Title: CG7639 (SAM50-like protein CG7639) in Drosophila melanogaster

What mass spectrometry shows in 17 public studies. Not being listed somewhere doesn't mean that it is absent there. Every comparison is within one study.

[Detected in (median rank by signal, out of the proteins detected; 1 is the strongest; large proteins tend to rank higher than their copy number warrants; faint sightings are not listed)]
flight muscle [rank 800 of 2200 (1 study)]
head [rank 1200 of 4600 (4 studies, 370 to 1800)]
midgut [rank 740 of 1400 (2 studies, 600 to 890)]
larva [rank 1500 of 5100 (2 studies, 1500 to 1600)]
prepupa [rank 1800 of 6900 (1 study)]
whole body [rank 1400 of 3100 (3 studies, 1300 to 2000)]
testis [rank 2300 of 5700 (1 study)]

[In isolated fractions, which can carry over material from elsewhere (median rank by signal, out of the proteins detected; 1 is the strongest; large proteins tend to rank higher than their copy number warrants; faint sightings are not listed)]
Kc167 cells, nucleus [rank 450 of 3600 (1 study)]
embryo, nucleus [rank 480 of 3600 (1 study)]
L2-4 cells, final pellet [rank 510 of 3300 (1 study)]
L2-4 cells, membranes [rank 1100 of 3900 (1 study)]

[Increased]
P. entomophila infection (6 h) vs uninfected [dissected guts of adult male Drosophila melanogaster]: 2× (n=5)
P. entomophila infection (16 h) vs uninfected [dissected guts of adult male Drosophila melanogaster]: 1.8× (n=5)
P. entomophila infection (16 h) vs uninfected [dissected guts of adult female Drosophila melanogaster]: 2.1× (n=5)

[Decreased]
salm knockdown vs wild type [indirect flight muscles of adult Drosophila melanogaster]: 2.2× (n=2)

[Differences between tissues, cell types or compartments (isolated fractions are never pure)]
jump muscle vs flight muscle [Drosophila melanogaster]: 7.9× lower (n=2)